**Rattus norvegicus Insrr (Insulin receptor-related protein)**

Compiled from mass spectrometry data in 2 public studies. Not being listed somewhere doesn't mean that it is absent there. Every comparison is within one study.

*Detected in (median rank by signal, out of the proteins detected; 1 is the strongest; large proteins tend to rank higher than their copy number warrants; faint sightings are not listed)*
  cerebrospinal fluid	no. 46 of 480 (1 study)
  INS-1E cells	no. 1700 of 10000 (1 study)

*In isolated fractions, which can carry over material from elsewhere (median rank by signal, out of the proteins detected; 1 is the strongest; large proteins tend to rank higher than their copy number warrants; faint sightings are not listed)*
  INS-1E cells, membranes	no. 1000 of 9300 (1 study)
  INS-1E cells, nucleus	no. 1700 of 9300 (1 study)

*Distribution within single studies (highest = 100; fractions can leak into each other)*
  fractions of INS-1E cells: membranes 100, nucleus 66, whole 54